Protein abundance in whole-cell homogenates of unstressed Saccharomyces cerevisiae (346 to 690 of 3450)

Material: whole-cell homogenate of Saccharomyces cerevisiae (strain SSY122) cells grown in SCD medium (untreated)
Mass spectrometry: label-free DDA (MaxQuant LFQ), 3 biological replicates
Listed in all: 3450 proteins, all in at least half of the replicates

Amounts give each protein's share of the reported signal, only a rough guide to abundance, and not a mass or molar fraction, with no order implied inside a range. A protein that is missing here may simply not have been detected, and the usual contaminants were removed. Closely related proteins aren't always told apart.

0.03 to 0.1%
ABF2 (ARS-binding factor 2, mitochondrial); ACP1 (Acyl carrier protein, mitochondrial); ADE3 (C-1-tetrahydrofolate synthase, cytoplasmic); ADE6 (Phosphoribosylformylglycinamidine synthase); ADH3 (Alcohol dehydrogenase 3, mitochondrial); APT1 (Adenine phosphoribosyltransferase 1); ARO1 (Pentafunctional AROM polypeptide); ARO2 (Chorismate synthase ARO2); ATP16 (ATP synthase subunit delta, mitochondrial); ATP4 (ATP synthase subunit 4, mitochondrial); ATP5 (ATP synthase subunit 5, mitochondrial); ATP7 (ATP synthase subunit d, mitochondrial); BRX1 (Ribosome biogenesis protein BRX1); CLU1 (Clustered mitochondria protein 1); CMD1 (Calmodulin); COX4 (Cytochrome c oxidase subunit 4, mitochondrial); CPR3 (Peptidyl-prolyl cis-trans isomerase C, mitochondrial); CTK3 (CTD kinase subunit gamma); CYC1 (Cytochrome c isoform 1); DBP3 (ATP-dependent RNA helicase DBP3); DPM1 (Dolichol-phosphate mannosyltransferase); ERG11 (Lanosterol 14-alpha demethylase CYP51); FUN12 (Eukaryotic translation initiation factor 5B); GAR1 (H/ACA ribonucleoprotein complex subunit GAR1); GVP36 (Protein GVP36); HMO1 (High mobility group protein 1).
HSP82 (ATP-dependent molecular chaperone HSP82); HTS1 (Histidine--tRNA ligase, mitochondrial); IME4 (N(6)-adenosine-methyltransferase IME4); LAT1 (Dihydrolipoyllysine-residue acetyltransferase component of pyruvate dehydrogenase complex, mitochondrial); LEU4 (2-isopropylmalate synthase); LEU9 (2-isopropylmalate synthase 2, mitochondrial); LIA1 (Deoxyhypusine hydroxylase); MES1 (Methionine--tRNA ligase, cytoplasmic); MVD1 (Diphosphomevalonate decarboxylase); NAS6 (Probable 26S proteasome regulatory subunit p28); NDE1 (External NADH-ubiquinone oxidoreductase 1, mitochondrial); NHP2 (H/ACA ribonucleoprotein complex subunit NHP2); NIP1 (Eukaryotic translation initiation factor 3 subunit C); NOT3 (General negative regulator of transcription subunit 3); NPL3 (Serine/arginine (SR)-type shuttling mRNA binding protein NPL3); PAA1 (Polyamine N-acetyltransferase 1); PMI40 (Mannose-6-phosphate isomerase); PRO3 (Pyrroline-5-carboxylate reductase); PRT1 (Eukaryotic translation initiation factor 3 subunit B); PUB1 (Nuclear and cytoplasmic polyadenylated RNA-binding protein PUB1); PYP1 (Polyol phosphate phosphatase PYP1); QCR2 (Cytochrome b-c1 complex subunit 2, mitochondrial); RHO1 (GTP-binding protein RHO1); RIM1 (Single-stranded DNA-binding protein RIM1, mitochondrial); RNR2 (Ribonucleoside-diphosphate reductase small chain 1); RPL22B (Large ribosomal subunit protein eL22B).
RPL9B (Large ribosomal subunit protein uL6B); RPO26 (DNA-directed RNA polymerases I, II, and III subunit RPABC2); SAR1 (Small COPII coat GTPase SAR1); SBA1 (Co-chaperone protein SBA1); SGT2 (Small glutamine-rich tetratricopeptide repeat-containing protein 2); SHM1 (Serine hydroxymethyltransferase, mitochondrial); SIS1 (Protein SIS1); SSN3 (Meiotic mRNA stability protein kinase SSN3); SUI3 (Eukaryotic translation initiation factor 2 subunit beta); SUP35 (Eukaryotic peptide chain release factor GTP-binding subunit); SUP45 (Eukaryotic peptide chain release factor subunit 1); TIF11 (Eukaryotic translation initiation factor 1A); TIF5 (Eukaryotic translation initiation factor 5); TOM22 (Mitochondrial import receptor subunit TOM22); TOP2 (DNA topoisomerase 2); TPM1 (Tropomyosin-1); TRM3 (tRNA (guanosine(18)-2'-O)-methyltransferase); TRM732 (tRNA (32-2'-O)-methyltransferase regulator TRM732); TRP5 (Tryptophan synthase); UGP1 (UTP--glucose-1-phosphate uridylyltransferase); URA1 (Dihydroorotate dehydrogenase (fumarate)); URA3 (Orotidine 5'-phosphate decarboxylase); URA5 (Orotate phosphoribosyltransferase 1); VIP1 (Inositol hexakisphosphate and diphosphoinositol-pentakisphosphate kinase); VMA10 (V-type proton ATPase subunit G); VMA5 (V-type proton ATPase subunit C).
VMA7 (V-type proton ATPase subunit F); VPH1 (V-type proton ATPase subunit a, vacuolar isoform); YOP1 (Protein YOP1); YPT1 (GTP-binding protein YPT1); YRA1 (RNA annealing protein YRA1).

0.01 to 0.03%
ACO2 (Homocitrate dehydratase, mitochondrial); ADE13 (Adenylosuccinate lyase); ADE57 (Bifunctional purine biosynthetic protein ADE5,7); ADH6 (NADP-dependent alcohol dehydrogenase 6); AHA1 (Hsp90 co-chaperone AHA1); AIM45 (Probable electron transfer flavoprotein subunit alpha, mitochondrial); ALO1 (D-arabinono-1,4-lactone oxidase); APE2 (Aminopeptidase 2, mitochondrial); ARC35 (Actin-related protein 2/3 complex subunit 2); ARG3 (Ornithine carbamoyltransferase); ARG4 (Argininosuccinate lyase); ARG7 (Arginine biosynthesis bifunctional protein ArgJ, mitochondrial); ARG8 (Acetylornithine aminotransferase, mitochondrial); ARX1 (Probable metalloprotease ARX1); ASP1 (L-asparaginase 1); ATP14 (ATP synthase subunit H, mitochondrial); ATP17 (ATP synthase subunit f, mitochondrial); ATP3 (ATP synthase subunit gamma, mitochondrial); BCY1 (cAMP-dependent protein kinase regulatory subunit); BGL2 (Glucan 1,3-beta-glucosidase); BOI1 (BEM1-interacting protein 1); CAF20 (Cap-associated protein CAF20); CBR1 (NADH-cytochrome b5 reductase 1); CCT2 (T-complex protein 1 subunit beta); CCT3 (T-complex protein 1 subunit gamma); CCT4 (T-complex protein 1 subunit delta); CCT5 (T-complex protein 1 subunit epsilon).
CCT6 (T-complex protein 1 subunit zeta); CCT7 (T-complex protein 1 subunit eta); CCT8 (T-complex protein 1 subunit theta); CCW14 (Covalently-linked cell wall protein 14); CDC10 (Cell division control protein 10); CDC3 (Cell division control protein 3); CDC42 (Cell division control protein 42); CHC1 (Clathrin heavy chain); CIC1 (Proteasome-interacting protein CIC1); CIT1 (Citrate synthase, mitochondrial); CLC1 (Clathrin light chain); COR1 (Cytochrome b-c1 complex subunit 1, mitochondrial); COX12 (Cytochrome c oxidase subunit 12, mitochondrial); COX2 (Cytochrome c oxidase subunit 2); COX6 (Cytochrome c oxidase subunit 6, mitochondrial); CPR5 (Peptidyl-prolyl cis-trans isomerase D); CRN1 (Coronin-like protein); CRP1 (Cruciform DNA-recognizing protein 1); CUP1-2/CUP1-1 (Copper metallothionein 1-2); CYB5 (Cytochrome b5); DAK1 (Dihydroxyacetone kinase 1); DBP2 (ATP-dependent RNA helicase DBP2); DEF1 (RNA polymerase II degradation factor 1); DIP2 (U3 small nucleolar RNA-associated protein 12); DSK2 (Ubiquitin domain-containing protein DSK2); DST1 (Transcription elongation factor S-II); DYS1 (Deoxyhypusine synthase).
EBP2 (rRNA-processing protein EBP2); EHT1 (Medium-chain fatty acid ethyl ester synthase/esterase 2); ELO3 (Fatty acid elongase 3); EMP24 (Endosomal protein P24B); ERB1 (Ribosome biogenesis protein ERB1); ERG1 (Squalene epoxidase ERG1); ERG25 (C-4 methylsterol oxidase ERG25); ERG3 (Delta(7)-sterol 5(6)-desaturase ERG3); ERG4 (Delta(24(24(1)))-sterol reductase ERG4); ERG9 (Squalene synthase ERG9); ERP1 (Protein ERP1); ERP4 (Protein ERP4); ERV14 (ER-derived vesicles protein ERV14); ERV25 (Endoplasmic reticulum vesicle protein 25); ESS1 (Peptidyl-prolyl cis-trans isomerase ESS1); FAA1 (Long-chain-fatty-acid--CoA ligase 1); FAA4 (Long-chain-fatty-acid--CoA ligase 4); FMP25 (Protein FMP25, mitochondrial); FPR4 (FK506-binding protein 4); FSH1 (Family of serine hydrolases 1); GCN1 (eIF-2-alpha kinase activator GCN1); GCV3 (Glycine cleavage system H protein, mitochondrial); GET3 (ATPase GET3); GFA1 (Glutamine--fructose-6-phosphate aminotransferase [isomerizing]); GGC1 (Mitochondrial GTP/GDP carrier protein 1); GLC7 (Serine/threonine-protein phosphatase PP1-2); GLN4 (Glutamine--tRNA ligase).
GLT1 (Glutamate synthase [NADH]); GRX2 (Glutaredoxin-2); GSF2 (Glucose-signaling factor 2); HAS1 (ATP-dependent RNA helicase HAS1); HCH1 (Hsp90 co-chaperone HCH1); HCR1 (Eukaryotic translation initiation factor 3 subunit J); HEM1 (5-aminolevulinate synthase, mitochondrial); HIS7 (Imidazole glycerol phosphate synthase hisHF); HMF1 (Protein HMF1); HNT1 (Adenosine 5'-monophosphoramidase HNT1); HOF1 (Cytokinesis protein 2); HPT1 (Hypoxanthine-guanine phosphoribosyltransferase); HRI1 (Protein HRI1); HSP104 (Heat shock protein 104); HSP12 (12 kDa heat shock protein); HSP150 (Cell wall mannoprotein HSP150); HXT3 (Low-affinity glucose transporter HXT3); HYR1 (Glutathione peroxidase-like peroxiredoxin HYR1); IDH2 (Isocitrate dehydrogenase [NAD] subunit 2, mitochondrial); IDI1 (Isopentenyl-diphosphate delta-isomerase); IDP3 (Isocitrate dehydrogenase [NADP]); ILV1 (Threonine dehydratase, mitochondrial); IMO32 (Probable alcohol acetyltransferase); KES1 (Oxysterol-binding protein homolog 4); KRE33 (RNA cytidine acetyltransferase); LCB1 (Serine palmitoyltransferase 1); LPD1 (Dihydrolipoyl dehydrogenase, mitochondrial).
LSC1 (Succinate--CoA ligase [ADP-forming] subunit alpha, mitochondrial); LSM6 (LSM complex subunit LSM6); LYS12 (Homoisocitrate dehydrogenase, mitochondrial); LYS20 (Homocitrate synthase, cytosolic isozyme); MAE1 (NAD-dependent malic enzyme, mitochondrial); MAP1 (Methionine aminopeptidase 1); MCK1 (Protein kinase MCK1); MCR1 (NADH-cytochrome b5 reductase 2); MDH1 (Malate dehydrogenase, mitochondrial); MDH3 (Malate dehydrogenase, peroxisomal); MFT1 (THO complex subunit MFT1); MGE1 (GrpE protein homolog, mitochondrial); MIS1 (C-1-tetrahydrofolate synthase, mitochondrial); MLC1 (Myosin light chain 1); NAM7 (ATP-dependent helicase NAM7); NAP1 (Nucleosome assembly protein); NEW1 ([NU+] prion formation protein 1); NHP6A (Non-histone chromosomal protein 6A); NMD3 (60S ribosomal export protein NMD3); NOG1 (Nucleolar GTP-binding protein 1); NOP10 (H/ACA ribonucleoprotein complex subunit NOP10); NOP15 (Ribosome biogenesis protein 15); NOP7 (Pescadillo homolog); NPT1 (Nicotinate phosphoribosyltransferase); NSP1 (Nucleoporin NSP1); NUP116 (Nucleoporin NUP116/NSP116); ODC2 (Mitochondrial 2-oxodicarboxylate carrier 2).
OLE1 (Acyl-CoA desaturase 1); PDA1 (Pyruvate dehydrogenase E1 component subunit alpha, mitochondrial); PDX3 (Pyridoxamine 5'-phosphate oxidase); PEP4 (Saccharopepsin); PET10 (Protein PET10); PFY1 (Profilin); PGM1 (Phosphoglucomutase 1); PIR1 (Cell wall mannoprotein PIR1); PMT1 (Dolichyl-phosphate-mannose--protein mannosyltransferase 1); PMT2 (Dolichyl-phosphate-mannose--protein mannosyltransferase 2); PNC1 (Nicotinamidase); POL30 (Proliferating cell nuclear antigen); PRE10 (Probable proteasome subunit alpha type-7); PRE4 (Proteasome subunit beta type-7); PRE5 (Proteasome subunit alpha type-6); PRE6 (Proteasome subunit alpha type-4); PRS1 (Ribose-phosphate pyrophosphokinase 1); PRS3 (Ribose-phosphate pyrophosphokinase 3); PST2 (Protoplast secreted protein 2); PYK2 (Pyruvate kinase 2); QCR7 (Cytochrome b-c1 complex subunit 7, mitochondrial); RDI1 (Rho GDP-dissociation inhibitor); RET2 (Coatomer subunit delta); RIB3 (3,4-dihydroxy-2-butanone 4-phosphate synthase); RIB4 (6,7-dimethyl-8-ribityllumazine synthase); RIF1 (Telomere length regulator protein RIF1); RIO1 (Serine/threonine-protein kinase RIO1).
RIP1 (Cytochrome b-c1 complex subunit Rieske, mitochondrial); RLF2 (Chromatin assembly factor 1 subunit A); RNQ1 ([PIN+] prion protein RNQ1); RPA135 (DNA-directed RNA polymerase I subunit RPA135); RPA190 (DNA-directed RNA polymerase I subunit RPA190); RPA49 (DNA-directed RNA polymerase I subunit RPA49); RPC19 (DNA-directed RNA polymerases I and III subunit RPAC2); RPC40 (DNA-directed RNA polymerases I and III subunit RPAC1); RPE1 (Ribulose-phosphate 3-epimerase); RPN10 (26S proteasome regulatory subunit RPN10); RPN7 (26S proteasome regulatory subunit RPN7); RPO21 (DNA-directed RNA polymerase II subunit RPB1); RPT1 (26S proteasome regulatory subunit 7 homolog); RPT5 (26S proteasome regulatory subunit 6A); RRP12 (Ribosomal RNA-processing protein 12); RRP3 (ATP-dependent rRNA helicase RRP3); RRP5 (rRNA biogenesis protein RRP5); RRP9 (Ribosomal RNA-processing protein 9); RTC3 (Restriction of telomere capping protein 3); RVB1 (RuvB-like protein 1); SAC1 (Phosphatidylinositol-3-phosphatase SAC1); SAC6 (Fimbrin); SBH2 (Protein transport protein SBH2); SDS3 (Transcriptional regulatory protein SDS3); SEC13 (Protein transport protein SEC13); SEC14 (SEC14 cytosolic factor); SEC21 (Coatomer subunit gamma).
SEC23 (Protein transport protein SEC23); SEC27 (Coatomer subunit beta'); SEC31 (Protein transport protein SEC31); SEC4 (Ras-related protein SEC4); SEC63 (Protein translocation protein SEC63); SEC72 (Translocation protein SEC72); SER1 (Phosphoserine aminotransferase); SER3 (D-3-phosphoglycerate dehydrogenase 1); SER33 (D-3-phosphoglycerate dehydrogenase 2); SFA1 (S-(hydroxymethyl)glutathione dehydrogenase); SGV1 (Serine/threonine-protein kinase BUR1); SHR3 (Secretory component protein SHR3); SMT3 (Ubiquitin-like protein SMT3); SOD2 (Superoxide dismutase [Mn], mitochondrial); SOL3 (6-phosphogluconolactonase 3); SPF1 (Endoplasmic reticulum transmembrane helix translocase); SRP1 (Importin subunit alpha); SRP101 (Signal recognition particle receptor subunit alpha homolog); SRP40 (Suppressor protein SRP40); SRV2 (Adenylyl cyclase-associated protein); SSH1 (Sec sixty-one protein homolog); SSO2 (Protein SSO2); STE24 (CAAX prenyl protease 1); TAO3 (Cell morphogenesis protein PAG1); THI7/THI72 (Thiamine transporter); THR1 (Homoserine kinase); TIF35 (Eukaryotic translation initiation factor 3 subunit G).
TIF4631 (Eukaryotic initiation factor 4F subunit p150); TIM10 (Mitochondrial import inner membrane translocase subunit TIM10); TIM23 (Mitochondrial import inner membrane translocase subunit TIM23); TIM9 (Mitochondrial import inner membrane translocase subunit TIM9); TMA22 (Translation machinery-associated protein 22); TMA7 (Translation machinery-associated protein 7); TOM20 (Mitochondrial import receptor subunit TOM20); TOM5 (Mitochondrial import receptor subunit TOM5); TOM70 (Mitochondrial import receptor subunit TOM70); TOR1 (Serine/threonine-protein kinase TOR1); TPA1 (Prolyl 3,4-dihydroxylase TPA1); TRP3 (Multifunctional tryptophan biosynthesis protein); TUB1 (Tubulin alpha-1 chain); TUB2 (Tubulin beta chain); TUB3 (Tubulin alpha-3 chain); TUF1 (Elongation factor Tu, mitochondrial); TY1A-PL/TY1A-LR2/TY1A-ER1/… (Transposon Ty1-PL Gag polyprotein); TY1B-MR2 (Transposon Ty1-MR2 Gag-Pol polyprotein); TYS1 (Tyrosine--tRNA ligase, cytoplasmic); UBR2 (E3 ubiquitin-protein ligase UBR2); URA4 (Dihydroorotase); URA7 (CTP synthase 1); UTP20 (U3 small nucleolar RNA-associated protein 20); UTR2 (Congo red hypersensitive protein 2); VMA13 (V-type proton ATPase subunit H); VMA3 (V-type proton ATPase subunit c); VMA6 (V-type proton ATPase subunit d).
WRS1 (Tryptophan--tRNA ligase, cytoplasmic); WTM1 (Transcriptional modulator WTM1); YAR1 (Ankyrin repeat-containing protein YAR1); YCP4 (Flavoprotein-like protein YCP4); YDL124W (NADPH-dependent alpha-keto amide reductase); YER156C (MYG1 protein YER156C); YGR054W (Eukaryotic translation initiation factor 2A); YHM2 (Citrate/oxoglutarate carrier protein); YIP3 (Prenylated Rab acceptor 1); YKT6 (Synaptobrevin homolog YKT6); YML6 (Large ribosomal subunit protein uL4m); YMR099C (Glucose-6-phosphate 1-epimerase); YNL134C (Uncharacterized protein YNL134C); YNL247W (Cysteine--tRNA ligase); YPL225W (Protein PBDC1 homolog); YPR1 (Aldehyde reductase YPR1); YPT31 (GTP-binding protein YPT31/YPT8); ZPR1 (Zinc finger chaperone ZPR1); ZWF1 (Glucose-6-phosphate 1-dehydrogenase).